**Eukaryotic translation initiation factor 1A X-linked (EIF1AX), Chlorocebus sabaeus**

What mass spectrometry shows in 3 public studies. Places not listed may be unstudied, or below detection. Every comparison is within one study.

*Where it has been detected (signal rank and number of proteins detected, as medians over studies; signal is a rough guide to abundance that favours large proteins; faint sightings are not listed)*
Vero E6 cells: rank 420 of 5100 (2 studies, 110 to 730)
Vero E6 cells (Chlorocebus sabaeus with Severe acute respiratory syndrome coronavirus 2): rank 470 of 5200 (2 studies, 350 to 600)
COS-7 cells: rank 620 of 7900 (1 study)